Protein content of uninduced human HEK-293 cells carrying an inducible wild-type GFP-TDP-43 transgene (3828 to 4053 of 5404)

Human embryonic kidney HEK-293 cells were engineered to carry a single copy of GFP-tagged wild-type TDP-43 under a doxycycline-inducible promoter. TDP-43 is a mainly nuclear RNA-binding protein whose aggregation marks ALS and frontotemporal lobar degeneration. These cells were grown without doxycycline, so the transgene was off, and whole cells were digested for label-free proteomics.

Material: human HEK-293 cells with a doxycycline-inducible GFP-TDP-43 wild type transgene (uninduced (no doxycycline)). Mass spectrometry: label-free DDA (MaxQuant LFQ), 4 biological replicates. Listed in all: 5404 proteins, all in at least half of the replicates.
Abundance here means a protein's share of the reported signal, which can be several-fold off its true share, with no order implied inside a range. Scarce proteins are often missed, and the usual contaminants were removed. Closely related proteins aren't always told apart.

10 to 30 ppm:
gene	name
AAK1	AP2-associated protein kinase 1
ABCC1	Multidrug resistance-associated protein 1
ACAD11	Acyl-CoA dehydrogenase family member 11
ACBD6	Acyl-CoA-binding domain-containing protein 6
AFG2B	ATPase family gene 2 protein homolog B
AGTRAP	Type-1 angiotensin II receptor-associated protein
AKAP13	A-kinase anchor protein 13
ALG8	Dolichyl pyrophosphate Glc1Man9GlcNAc2 alpha-1,3-glucosyltransferase
ANK2	Ankyrin-2
ANKRD35	Ankyrin repeat domain-containing protein 35
ANO6	Anoctamin-6
APBB1	Amyloid beta precursor protein binding family B member 1
APLP2	Amyloid beta precursor like protein 2
APOL2	Apolipoprotein L2
ARFGAP3	ADP-ribosylation factor GTPase-activating protein 3
AS3MT	Arsenite methyltransferase
ATG13	Autophagy-related protein 13
ATG9A	Autophagy-related protein 9A
ATP6V1F	V-type proton ATPase subunit F
B3GAT3	Galactosylgalactosylxylosylprotein 3-beta-glucuronosyltransferase 3
B3GLCT	Beta-1,3-glucosyltransferase
BAG1	BAG family molecular chaperone regulator 1
BCAP29	B-cell receptor-associated protein 29
BMI1	Polycomb complex protein BMI-1
BRCA1	Breast cancer type 1 susceptibility protein
BUB1	Mitotic checkpoint serine/threonine-protein kinase BUB1
BUD13	BUD13 homolog
C2orf49	Ashwin
CAAP1	Caspase activity and apoptosis inhibitor 1
CARMIL1	F-actin-uncapping protein LRRC16A
CCDC91	Coiled-coil domain-containing protein 91
CCP110	Centriolar coiled-coil protein of 110 kDa
CCS	Copper chaperone for superoxide dismutase
CD320	CD320 antigen
CDC7	Cell division cycle 7-related protein kinase
CDIPT	CDP-diacylglycerol--inositol 3-phosphatidyltransferase
CENPC	Centromere protein C
CEP97	Centrosomal protein of 97 kDa
CHCHD6	MICOS complex subunit MIC25
CHMP7	Charged multivesicular body protein 7
CHUK	Inhibitor of nuclear factor kappa-B kinase subunit alpha
CLSPN	Claspin
CNOT4	CCR4-NOT transcription complex subunit 4
CNOT8	CCR4-NOT transcription complex subunit 8
CNTN1	Contactin-1
COA1	Cytochrome c oxidase assembly factor 1 homolog
COG1	Conserved oligomeric Golgi complex subunit 1
COG5	Conserved oligomeric Golgi complex subunit 5
COL6A1	Collagen alpha-1(VI) chain
COMMD10	COMM domain-containing protein 10
COQ3	Ubiquinone biosynthesis O-methyltransferase, mitochondrial
COQ5	2-methoxy-6-polyprenyl-1,4-benzoquinol methylase, mitochondrial
COQ6	Ubiquinone biosynthesis monooxygenase COQ6, mitochondrial
CXADR	Coxsackievirus and adenovirus receptor
DACH1	Dachshund homolog 1
DCAKD	Dephospho-CoA kinase domain-containing protein
DCK	Deoxycytidine kinase
DDX11L8/DDX12P	Putative ATP-dependent DNA helicase DDX11-like protein 8
DDX55	ATP-dependent RNA helicase DDX55
DENND10/DENND10P1	DENN domain-containing protein 10
DGKE	Diacylglycerol kinase epsilon
DLG3	Disks large homolog 3
DNAJC17	DnaJ homolog subfamily C member 17
DNM1	Dynamin-1
DPH1	2-(3-amino-3-carboxypropyl)histidine synthase subunit 1
DPY30	Protein dpy-30 homolog
DPYSL4	Dihydropyrimidinase-related protein 4
DTNA/DTNB	Dystrobrevin alpha
ELP2	Elongator complex protein 2
EML1	Echinoderm microtubule-associated protein-like 1
ENPEP	Glutamyl aminopeptidase
ERLEC1	Endoplasmic reticulum lectin 1
FARP2	FERM, ARHGEF and pleckstrin domain-containing protein 2
FOXRED1	FAD-dependent oxidoreductase domain-containing protein 1
FTSJ1	tRNA (cytidine(32)/guanosine(34)-2'-O)-methyltransferase
GIT2	ARF GTPase-activating protein GIT2
GLE1	mRNA export factor GLE1
GNPAT	Dihydroxyacetone phosphate acyltransferase
GPRIN1	G protein-regulated inducer of neurite outgrowth 1
HAUS8	HAUS augmin-like complex subunit 8
HDHD3	Haloacid dehalogenase-like hydrolase domain-containing protein 3
HERC4	Probable E3 ubiquitin-protein ligase HERC4
HERC5	E3 ISG15--protein ligase HERC5
HSPA13	Heat shock 70 kDa protein 13
IMP4	U3 small nucleolar ribonucleoprotein protein IMP4
INPP5F	Phosphatidylinositide phosphatase SAC2
INTS1	Integrator complex subunit 1
IQSEC1	IQ motif and SEC7 domain-containing protein 1
ITGA5	Integrin alpha-5
IVNS1ABP	Influenza virus NS1A-binding protein
KCTD5	BTB/POZ domain-containing protein KCTD5
KDM5C	Lysine-specific demethylase 5C
KIF15	Kinesin-like protein KIF15
KIF18B	Kinesin-like protein KIF18B
KIF3B	Kinesin-like protein KIF3B
L2HGDH	L-2-hydroxyglutarate dehydrogenase, mitochondrial
LIMS1	LIM and senescent cell antigen-like-containing domain protein 1
LRCH2	Leucine-rich repeat and calponin homology domain-containing protein 2
MAEA	E3 ubiquitin-protein transferase MAEA
MAPKAPK5	MAP kinase-activated protein kinase 5
MARK2	Serine/threonine-protein kinase MARK2
MAX	Protein max
MCM3AP	Germinal-center associated nuclear protein
MED15	Mediator of RNA polymerase II transcription subunit 15
MED20	Mediator of RNA polymerase II transcription subunit 20
MED21	Mediator of RNA polymerase II transcription subunit 21
MED24	Mediator of RNA polymerase II transcription subunit 24
MGAT2	Alpha-1,6-mannosyl-glycoprotein 2-beta-N-acetylglucosaminyltransferase
MLF2	Myeloid leukemia factor 2
MLST8	Target of rapamycin complex subunit LST8
MRPL10	Large ribosomal subunit protein uL10m
MRPL34	Large ribosomal subunit protein bL34m
MSTO1	Protein misato homolog 1
MTIF3	Translation initiation factor IF-3, mitochondrial
MTMR1	Phosphatidylinositol-3-phosphate phosphatase MTMR1
MVD	Diphosphomevalonate decarboxylase
NAA40	N-alpha-acetyltransferase 40
NCOA7	Nuclear receptor coactivator 7
NDUFB7	NADH dehydrogenase [ubiquinone] 1 beta subcomplex subunit 7
NEK7	Serine/threonine-protein kinase Nek7
NEMP1	Nuclear envelope integral membrane protein 1
NF2	Merlin
NR2C1	Nuclear receptor subfamily 2 group C member 1
NSD1	Histone-lysine N-methyltransferase, H3 lysine-36 specific
NSL1	Kinetochore-associated protein NSL1 homolog
NSUN4	5-cytosine rRNA methyltransferase NSUN4
NT5C2	Cytosolic purine 5'-nucleotidase
NUBPL	Iron-sulfur cluster transfer protein NUBPL
NUFIP1	FMR1-interacting protein NUFIP1
ODR4	Protein odr-4 homolog
OTUD7B	OTU domain-containing protein 7B
OVCA2	Esterase OVCA2
PALD1	Paladin
PALM2AKAP2	PALM2-AKAP2 fusion protein
PDPK1	3-phosphoinositide-dependent protein kinase 1
PDRG1	p53 and DNA damage-regulated protein 1
PDZD11	PDZ domain-containing protein 11
PDZD8	PDZ domain-containing protein 8
PIAS2	E3 SUMO-protein ligase PIAS2
PIK3C2A	Phosphatidylinositol 4-phosphate 3-kinase C2 domain-containing subunit alpha
PIR	Pirin
PLCB3	1-phosphatidylinositol 4,5-bisphosphate phosphodiesterase beta-3
PLEKHG3	Pleckstrin homology domain-containing family G member 3
POLG	DNA polymerase subunit gamma-1
PPIC	Peptidyl-prolyl cis-trans isomerase C
PPOX	Protoporphyrinogen oxidase
PRORP	Mitochondrial ribonuclease P catalytic subunit
PRPF39	Pre-mRNA-processing factor 39
PSME4	Proteasome activator complex subunit 4
PSTPIP2	Proline-serine-threonine phosphatase-interacting protein 2
PTBP2	Polypyrimidine tract-binding protein 2
PTCD1	Pentatricopeptide repeat-containing protein 1, mitochondrial
PTPN9	Tyrosine-protein phosphatase non-receptor type 9
PVR	Poliovirus receptor
RAB3D	Ras-related protein Rab-3D
RAD51AP1	RAD51-associated protein 1
RALA	Ras-related protein Ral-A
RBM4B	RNA-binding protein 4B
RBPJ	Recombining binding protein suppressor of hairless
RFX5	DNA-binding protein RFX5
RFXANK	DNA-binding protein RFXANK
RIOX2	Ribosomal oxygenase 2
RMND5A	E3 ubiquitin-protein transferase RMND5A
RNPC3	RNA-binding region-containing protein 3
RPAP1	RNA polymerase II-associated protein 1
RPP40	Ribonuclease P protein subunit p40
RPS6KA5	Ribosomal protein S6 kinase alpha-5
RPUSD3	Mitochondrial mRNA pseudouridine synthase RPUSD3
SAMD1	Sterile alpha motif domain-containing protein 1
SCRN2	Secernin-2
SDR39U1	Epimerase family protein SDR39U1
SEPHS2	Selenide, water dikinase 2
SH3BGRL	Adapter SH3BGRL
SHOC2	Leucine-rich repeat protein SHOC-2
SHPK	Sedoheptulokinase
SIRT5	NAD-dependent protein deacylase sirtuin-5, mitochondrial
SLAIN2	SLAIN motif-containing protein 2
SLC33A1	Acetyl-coenzyme A transporter 1
SLC4A2	Anion exchange protein 2
SLC5A6	Sodium-dependent multivitamin transporter
SMG7	Nonsense-mediated mRNA decay factor SMG7
SMG9	Nonsense-mediated mRNA decay factor SMG9
SMYD2	N-lysine methyltransferase SMYD2
SOS1	Son of sevenless homolog 1
SPG21	Maspardin
SPPL2A	Signal peptide peptidase-like 2A
SRC	Proto-oncogene tyrosine-protein kinase Src
STXBP2	Syntaxin-binding protein 2
STXBP4	Syntaxin-binding protein 4
SURF4	Surfeit locus protein 4
TAF4	Transcription initiation factor TFIID subunit 4
TAF9B	Transcription initiation factor TFIID subunit 9B
TARBP1	tRNA (guanosine(18)-2'-O)-methyltransferase TARBP1
TARBP2	RISC-loading complex subunit TARBP2
TBC1D23	TBC1 domain family member 23
THADA	tRNA (32-2'-O)-methyltransferase regulator THADA
TNIP1	TNFAIP3-interacting protein 1
TOR1A	Torsin-1A
TPRKB	EKC/KEOPS complex subunit TPRKB
TRABD	TraB domain-containing protein
TRIR	Telomerase RNA component interacting RNase
TSC2	Tuberin
TSR2	Pre-rRNA-processing protein TSR2 homolog
TSSC4	U5 small nuclear ribonucleoprotein TSSC4
TTC38	Tetratricopeptide repeat protein 38
TWSG1	Twisted gastrulation protein homolog 1
UAP1L1	UDP-N-acetylhexosamine pyrophosphorylase-like protein 1
UBE2R2	Ubiquitin-conjugating enzyme E2 R2
UIMC1	BRCA1-A complex subunit RAP80
USP22	Ubiquitin carboxyl-terminal hydrolase 22
USP28	Ubiquitin carboxyl-terminal hydrolase 28
USP30	Ubiquitin carboxyl-terminal hydrolase 30
VAV2	Guanine nucleotide exchange factor VAV2
VPS13A	Intermembrane lipid transfer protein VPS13A
VPS33A	Vacuolar protein sorting-associated protein 33A
VPS35L	VPS35 endosomal protein-sorting factor-like
VPS36	Vacuolar protein-sorting-associated protein 36
VTI1B	Vesicle transport through interaction with t-SNAREs homolog 1B
WASH3P/WASH2P/WASHC1	Putative WAS protein family homolog 3
YTHDC1	YTH domain-containing protein 1
ZCCHC9	Zinc finger CCHC domain-containing protein 9
ZNF609	Zinc finger protein 609
ZNF644	Zinc finger protein 644
ZNF687	Zinc finger protein 687
ZNHIT2	Zinc finger HIT domain-containing protein 2
ZYG11B	Protein zyg-11 homolog B